# WD repeat domain 4 (WDR4) in Sus scrofa [I3LBJ3]

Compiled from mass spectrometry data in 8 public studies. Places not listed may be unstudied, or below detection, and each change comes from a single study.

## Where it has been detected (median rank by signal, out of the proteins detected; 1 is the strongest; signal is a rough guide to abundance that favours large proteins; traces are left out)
* kidney — rank 1800 of 3300 (1 study)
* pancreatic ductal organoids — rank 3400 of 8300 (1 study)
* pancreas — rank 3200 of 6000 (1 study)
* liver — rank 3600 of 5600 (1 study)
* endometrium — rank 3500 of 5100 (1 study)
* longissimus dorsi muscle — rank 3500 of 5100 (1 study)
* lung — rank 4100 of 6100 (1 study)
* anterior pituitary cells — rank 4200 of 6400 (1 study)